## MGAL_10B085388 (Guanine nucleotide-binding protein G(I)/G(S)/G(T) subunit beta-1), Mytilus galloprovincialis

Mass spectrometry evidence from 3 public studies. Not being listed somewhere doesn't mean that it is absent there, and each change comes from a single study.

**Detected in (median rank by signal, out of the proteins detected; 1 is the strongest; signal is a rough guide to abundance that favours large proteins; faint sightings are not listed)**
  hemocytes  rank 240 of 1100 (1 study)
  oocytes  rank 410 of 2700 (1 study)
  gill  rank 810 of 3600 (1 study)